Pseudomonas aeruginosa PA3856 (SnoaL-like domain-containing protein)

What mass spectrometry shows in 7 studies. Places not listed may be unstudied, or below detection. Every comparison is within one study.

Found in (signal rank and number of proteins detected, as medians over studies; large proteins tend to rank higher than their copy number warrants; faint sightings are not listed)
cultured cells (Pseudomonas aeruginosa with Pseudomonas phage WCHPA-P1) | no. 690 of 3400 (1 study)
cultured cells | no. 1400 of 3800 (5 studies, 1100 to 2100)
cultured cells (Pseudomonas aeruginosa with Pseudomonas phage phiKZ) | no. 2200 of 3300 (1 study)

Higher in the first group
Pseudomonas aeruginosa clinical isolate LESB58 grown in cation-adjusted Mueller-Hinton broth; carbenicillin (4 h) vs untreated 4 h control: 8.2x (n=4)

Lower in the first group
Pseudomonas aeruginosa clinical isolate LESlike1 grown in cation-adjusted Mueller-Hinton broth; carbenicillin (4 h) vs untreated 4 h control: 5.7x (n=4)